Mus musculus Acot12 Acetyl-coenzyme A thioesterase

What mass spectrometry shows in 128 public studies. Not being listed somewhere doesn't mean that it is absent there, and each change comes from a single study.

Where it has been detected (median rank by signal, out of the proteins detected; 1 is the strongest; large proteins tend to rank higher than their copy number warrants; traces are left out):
kidney cortex | no. 500 of 1700 (1 study)
hepatocytes | no. 940 of 4900 (4 studies, 680 to 1200)
kidney | no. 960 of 4600 (25 studies, middle half 570 to 1200)
kidney tubules | no. 1100 of 6100 (2 studies, 1100 to 1200)
liver | no. 1000 of 4800 (90 studies, middle half 780 to 1300)
primary hepatocytes | no. 1400 of 4900 (2 studies, 1100 to 1700)
kidney (Mus musculus with Mouse kidney parvovirus) | no. 1200 of 2100 (1 study)
small intestine | no. 2700 of 6900 (1 study)
jejunum | no. 3200 of 7600 (2 studies, 2200 to 4300)
muscle | no. 2200 of 3500 (1 study)
glomerulus | no. 2800 of 5000 (4 studies, 1700 to 3900)
intestine | no. 2800 of 4500 (1 study)
spleen | no. 4500 of 7300 (2 studies, 3000 to 6000)
kidney glomerulus | no. 5000 of 8800 (1 study)
glomeruli | no. 5900 of 9700 (1 study)

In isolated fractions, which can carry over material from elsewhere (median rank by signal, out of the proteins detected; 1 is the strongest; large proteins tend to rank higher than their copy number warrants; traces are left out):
liver, post-nuclear supernatant | no. 540 of 3800 (1 study)
liver, cytoplasm | no. 760 of 6600 (1 study)
liver, mitochondria | no. 450 of 2300 (4 studies, 220 to 670)
liver, nuclear extract | no. 1300 of 6500 (1 study)
kidney, nuclear extract | no. 1700 of 7200 (1 study)

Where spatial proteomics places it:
cytoplasm | liver

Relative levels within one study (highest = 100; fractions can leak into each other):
kidney 100, liver 54, brain 16
kidney 100
kidney 100, liver 71, brain 22
kidney 100, liver 58, small intestine 19

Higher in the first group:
4 weeks vs 1 week of age — kidney of C57BL/6J mice — 13× (n=10)
lanifibranor (30 mg/kg, 21 days) vs vehicle — liver of female Lal-/- (lysosomal acid lipase-deficient) mice — 3.3× (n=4)
24 h 2D culture of primary hepatocytes vs whole liver — primary hepatocytes isolated from liver of adult male C57BL/6NTac mice and 2D-cultured vs liver of adult male C57BL/6NTac mice — 4.1× (n=8)

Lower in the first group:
unilateral ureteral obstruction vs sham operation — kidney of adult mice — 260× (n=5)
DEN-induced tumor vs saline-treated liver — mitochondria isolated from liver of adult C3H/HeJ mice — 2.5× (n=8)
Apc/Smad4 intestinal cancer cachexia vs wild-type littermates, females — liver of C57BL/6N-background mice — 1.4× (n=2)
Apc/Smad4 intestinal cancer cachexia vs wild-type littermates, males — liver of C57BL/6N-background mice — 1.4× (n=2)
SEKI melanoma xenograft cachexia vs tumour-free controls, females — liver of BALB/c nude mice — 1.8× (n=2)
SEKI melanoma xenograft cachexia vs tumour-free controls, males — liver of BALB/c nude mice — 1.5× (n=2)
hepatocyte Tsc1 knockout with RagA GTP vs wild type — livers of adult female mice after 24 h fasting — 1.6× (n=4)

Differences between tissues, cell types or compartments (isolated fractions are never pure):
kidney vs brain — Mus musculus — 6.1× higher (n=2)
kidney vs brain — Mus musculus — 4.5× higher (n=2)
liver vs brain — Mus musculus — 3.3× higher (n=2)
liver vs brain — Mus musculus — 3.2× higher (n=2)
lung vs kidney — Mus musculus — quantified only in kidney (n=3)
lung vs liver, ZT10 — Mus musculus nuclear extract — quantified only in Liver ZT10 (n=3)